**Arabidopsis thaliana SUVR2 – Probable inactive histone-lysine N-methyltransferase SUVR2**

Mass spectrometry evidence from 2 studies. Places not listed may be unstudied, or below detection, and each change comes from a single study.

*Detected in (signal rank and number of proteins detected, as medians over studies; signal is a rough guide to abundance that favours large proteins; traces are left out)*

mature pollen  #1100 of 3700 (1 study)

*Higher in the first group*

carbon starvation vs control with carbon — Arabidopsis thaliana Col-0 plants — 2-fold (n=4)
carbon starvation vs control with carbon, in atg5 knockout — Arabidopsis thaliana plants — quantified only in atg5 carbon starvation (n=4)

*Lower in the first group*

nitrogen starvation vs control with nitrogen, in atg7 knockout — Arabidopsis thaliana plants — 7.3-fold (n=4)
nitrogen starvation vs control with nitrogen, in atg8 nine-gene mutant — Arabidopsis thaliana plants — 4.3-fold (n=4)